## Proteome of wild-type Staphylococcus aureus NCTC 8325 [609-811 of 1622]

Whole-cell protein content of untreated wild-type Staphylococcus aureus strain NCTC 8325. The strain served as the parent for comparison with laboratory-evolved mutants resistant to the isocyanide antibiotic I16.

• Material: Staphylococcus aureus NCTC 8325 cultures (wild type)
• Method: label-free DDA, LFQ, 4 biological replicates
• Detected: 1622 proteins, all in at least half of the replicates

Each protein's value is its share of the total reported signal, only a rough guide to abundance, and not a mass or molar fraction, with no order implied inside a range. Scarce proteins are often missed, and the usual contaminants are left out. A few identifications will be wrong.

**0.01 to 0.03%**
Symbol	Name
aldH1	4,4'-diaponeurosporen-aldehyde dehydrogenase
alr1	Alanine racemase 1
apt	Adenine phosphoribosyltransferase
araB	Ribulokinase
argG	Argininosuccinate synthase
arlR	Response regulator ArlR
cinA	Putative competence-damage inducible protein
cntA	Metal-staphylopine-binding protein CntA
guaC	GMP reductase
hemC	Porphobilinogen deaminase
lacD	Tagatose 1,6-diphosphate aldolase
lacG	6-phospho-beta-galactosidase
lexA	LexA repressor
ligA	DNA ligase
lytS	Sensor histidine kinase/phosphatase LytS
map	Methionine aminopeptidase
mfd	Transcription-repair-coupling factor
mnmA	tRNA-specific 2-thiouridylase MnmA
mnmE	tRNA modification GTPase MnmE
msrA2	Peptide methionine sulfoxide reductase MsrA 2
mtlD	Mannitol-1-phosphate 5-dehydrogenase
mutS	DNA mismatch repair protein MutS
mutS2	Endonuclease MutS2
nadE	NH(3)-dependent NAD(+) synthetase
nadK	NAD kinase
nagB	Glucosamine-6-phosphate deaminase
nikA	Nickel-binding protein NikA
nrdR	Transcriptional repressor NrdR
oatA	O-acetyltransferase OatA
pdxT	Pyridoxal 5'-phosphate synthase subunit PdxT
pgcA	Phosphoglucomutase
polA	DNA polymerase I
proC	Pyrroline-5-carboxylate reductase
pth	Peptidyl-tRNA hydrolase
purM	Phosphoribosylformylglycinamidine cyclo-ligase
pyrB	Aspartate carbamoyltransferase catalytic subunit
pyrF	Orotidine 5'-phosphate decarboxylase
pyrR	Bifunctional protein PyrR
queA	S-adenosylmethionine:tRNA ribosyltransferase-isomerase
rbsD	D-ribose pyranase
recR	Recombination protein RecR
rimM	Ribosome maturation factor RimM
rlmH	Ribosomal RNA large subunit methyltransferase H
rlmN	Probable dual-specificity RNA methyltransferase RlmN
rot	HTH-type transcriptional regulator rot
rqcH	Rqc2 homolog RqcH
rsmA	Ribosomal RNA small subunit methyltransferase A
saeS	Histidine protein kinase SaeS
SAOUHSC_00003	Uncharacterized protein
SAOUHSC_00015	Cyclic-di-AMP phosphodiesterase
SAOUHSC_00018	Replicative DNA helicase
SAOUHSC_00144	Putative long chain fatty acid-CoA ligase VraA
SAOUHSC_00253	Uncharacterized protein
SAOUHSC_00309	3Beta_HSD domain-containing protein
SAOUHSC_00311	PTS EIIB type-2 domain-containing protein
SAOUHSC_00333	ABC transporter, ATP-binding protein, putative
SAOUHSC_00344	Mechanosensitive ion channel family protein
SAOUHSC_00369	DNA-binding protein
SAOUHSC_00417	Hydrolase_4 domain-containing protein
SAOUHSC_00422	Trans-sulfuration enzyme family protein, putative
SAOUHSC_00442	DNA polymerase III subunit gamma/tau
SAOUHSC_00468	RidA family protein
SAOUHSC_00480	Nucleotide pyrophosphohydrolase
SAOUHSC_00489	Dihydropteroate synthase
SAOUHSC_00491	2-amino-4-hydroxy-6-hydroxymethyldihydropteridine diphosphokinase
SAOUHSC_00501	NupC/NupG family nucleoside CNT transporter
SAOUHSC_00539	dNK domain-containing protein
SAOUHSC_00548	Glycos_transf_1 domain-containing protein
SAOUHSC_00554	SIS domain protein
SAOUHSC_00603	Aldo_ket_red domain-containing protein
SAOUHSC_00605	N-acetyltransferase domain-containing protein
SAOUHSC_00616	AB hydrolase-1 domain-containing protein
SAOUHSC_00638	HTH dtxR-type domain-containing protein
SAOUHSC_00655	DhaK domain-containing protein
SAOUHSC_00669	DUF47 domain-containing protein
SAOUHSC_00679	HTH lysR-type domain-containing protein
SAOUHSC_00688	Cytokinin riboside 5-monophosphate phosphoribohydrolase
SAOUHSC_00690	Uncharacterized protein
SAOUHSC_00710	N-acetylglucosamine-6-phosphate deacetylase
SAOUHSC_00749	Fe/B12 periplasmic-binding domain-containing protein
SAOUHSC_00755	Bacillithiol system redox-active protein YtxJ
SAOUHSC_00779	UvrABC system protein B
SAOUHSC_00792	Epimerase family protein SAOUHSC_00792
SAOUHSC_00808	DUF5067 domain-containing protein
SAOUHSC_00833	Nitroreductase domain-containing protein
SAOUHSC_00838	DUF1963 domain-containing protein
SAOUHSC_00864	DUF86 domain-containing protein
SAOUHSC_00866	D-isomer specific 2-hydroxyacid dehydrogenase, NAD binding domain protein
SAOUHSC_00874	Disulfide oxidoreductase
SAOUHSC_00877	Fe-S_biosyn domain-containing protein
SAOUHSC_00879	Probable cytosol aminopeptidase
SAOUHSC_00890	Kinase
SAOUHSC_00893	FMN oxidoreductase, putative
SAOUHSC_00942	GTP pyrophosphokinase, putative
SAOUHSC_01026	Class I SAM-dependent rRNA methyltransferase
SAOUHSC_01050	DUF4064 domain-containing protein
SAOUHSC_01074	Uncharacterized protein
SAOUHSC_01077	DUF177 domain-containing protein
SAOUHSC_01091	SpoU_sub_bind domain-containing protein
SAOUHSC_01145	Penicillin-binding protein 1
SAOUHSC_01153	Pyridoxal phosphate homeostasis protein
SAOUHSC_01163	Pseudouridine synthase
SAOUHSC_01184	16S rRNA (cytosine(967)-C(5))-methyltransferase
SAOUHSC_01187	Non-specific serine/threonine protein kinase
SAOUHSC_01249	Riboflavin biosynthesis protein
SAOUHSC_01254	HTH gntR-type domain-containing protein
SAOUHSC_01256	Insulinase family protein
SAOUHSC_01266	2-oxoacid:acceptor oxidoreductase subunit alpha
SAOUHSC_01268	Thiamine_BP domain-containing protein
SAOUHSC_01274	Glycerol uptake operon antiterminator regulatory protein
SAOUHSC_01275	Aquaporin family protein
SAOUHSC_01349	Uncharacterized protein SAOUHSC_01349
SAOUHSC_01436	Bacilliredoxin SAOUHSC_01436
SAOUHSC_01454	53EXOc domain-containing protein
SAOUHSC_01455	Dynamin N-terminal domain-containing protein
SAOUHSC_01477	Zinc metallopeptidase
SAOUHSC_01497	L-asparaginase, putative
SAOUHSC_01575	Helix-turn-helix domain protein
SAOUHSC_01577	Conserved hypothetical phage protein
SAOUHSC_01584	Uncharacterized protein
SAOUHSC_01611	Dihydrolipoamide acetyltransferase component of pyruvate dehydrogenase complex
SAOUHSC_01615	DNA repair protein RecN
SAOUHSC_01618	Geranyltranstransferase, putative
SAOUHSC_01661	tRNA (Adenine-N(1))-methyltransferase
SAOUHSC_01664	Putative pyruvate, phosphate dikinase regulatory protein
SAOUHSC_01675	Iron transporter
SAOUHSC_01679	Threonylcarbamoyladenosine tRNA methylthiotransferase MtaB
SAOUHSC_01680	Ribosomal RNA small subunit methyltransferase E
SAOUHSC_01698	CRM domain-containing protein
SAOUHSC_01716	Peptidase_U32_C domain-containing protein
SAOUHSC_01717	U32 family peptidase
SAOUHSC_01727	Cysteine desulfurase
SAOUHSC_01729	Uncharacterized protein
SAOUHSC_01744	Single-stranded-DNA-specific exonuclease RecJ
SAOUHSC_01766	Folylpolyglutamate synthase/dihydrofolate synthase, putative
SAOUHSC_01821	N6_Mtase domain-containing protein
SAOUHSC_01828	GAF domain protein
SAOUHSC_01840	Peptidoglycan glycosyltransferase
SAOUHSC_01854	Maebl
SAOUHSC_01869	YtxH domain-containing protein
SAOUHSC_01874	Rhodanese domain-containing protein
SAOUHSC_01882	Hydrolase_4 domain-containing protein
SAOUHSC_01957	DUF1828 domain-containing protein
SAOUHSC_01958	Serine hydrolase family protein
SAOUHSC_01967	ABC transporter, ATP-binding protein, putative
SAOUHSC_01973	HD domain-containing protein
SAOUHSC_01975	Metallophos domain-containing protein
SAOUHSC_02080	Bacteriophage L54a, antirepressor, putative
SAOUHSC_02084	Phage repressor protein, putative
SAOUHSC_02093	UPF0435 protein SAOUHSC_02093
SAOUHSC_02131	UPF0316 protein SAOUHSC_02131
SAOUHSC_02245	Class I SAM-dependent methyltransferase
SAOUHSC_02274	ABC transporter, ATP-binding protein, putative
SAOUHSC_02370	N-acetyltransferase domain-containing protein
SAOUHSC_02372	DUF2750 domain-containing protein
SAOUHSC_02383	EVE domain-containing protein
SAOUHSC_02443	Alkaline shock response membrane anchor protein AmaP
SAOUHSC_02445	Zinc-type alcohol dehydrogenase-like protein
SAOUHSC_02465	Uncharacterized hydrolase SAOUHSC_02465
SAOUHSC_02579	FAD_binding_3 domain-containing protein
SAOUHSC_02583	Transcriptional regulator, putative
SAOUHSC_02585	Lactose phosphotransferase system repressor
SAOUHSC_02589	MurR/RpiR family transcriptional regulator
SAOUHSC_02594	HAD family hydrolase
SAOUHSC_02620	DUF805 domain-containing protein
SAOUHSC_02670	SHSP domain-containing protein
SAOUHSC_02680	Nitrate reductase, beta subunit
SAOUHSC_02687	Formate/nitrite transporter, putative
SAOUHSC_02744	Amino acid ABC transporter, ATP-binding protein, putative
SAOUHSC_02759	DUF1307 domain-containing protein
SAOUHSC_02760	Glutamate synthase alpha subunit, putative
SAOUHSC_02808	Gluconate kinase
SAOUHSC_02826	HTH marR-type domain-containing protein
SAOUHSC_02829	Putative NAD(P)H nitroreductase SAOUHSC_02829
SAOUHSC_02840	L-serine deaminase
SAOUHSC_02871	Acetyltransferase
SAOUHSC_02895	NmrA domain-containing protein
SAOUHSC_02905	DUF4176 domain-containing protein
SAOUHSC_02909	Dihydroorotate dehydrogenase (quinone)
SAOUHSC_02929	Putative long chain fatty acid-CoA ligase VraA
SAOUHSC_02976	Mannose-6-phosphate isomerase
SAOUHSC_02978	Phage infection protein, putative
SAOUHSC_02979	N-acetylmuramoyl-L-alanine amidase domain-containing protein SAOUHSC_02979
SAOUHSC_03045	Cold shock protein CspA
SAOUHSC_03049	ParB domain-containing protein
sarZ	HTH-type transcriptional regulator SarZ
sbcC	Nuclease SbcCD subunit C
sle1	N-acetylmuramoyl-L-alanine amidase sle1
smc	Chromosome partition protein Smc
tagH	Teichoic acids export ATP-binding protein TagH
thiI	Probable tRNA sulfurtransferase
thyA	Thymidylate synthase
tmk	Thymidylate kinase
uvrA	UvrABC system protein A
vraR	Response regulator protein VraR

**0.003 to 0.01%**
Gene	Name
aroC	Chorismate synthase
SAOUHSC_00030	TIGR04141 family sporadically distributed protein
SAOUHSC_00244	Uncharacterized protein
SAOUHSC_00514	NYN domain-containing protein
SAOUHSC_00727	AHS2 domain-containing protein
SAOUHSC_01237	Isoprenyl transferase
SAOUHSC_01610	Bacilliredoxin SAOUHSC_01610
SAOUHSC_03034	Arylamine N-acetyltransferase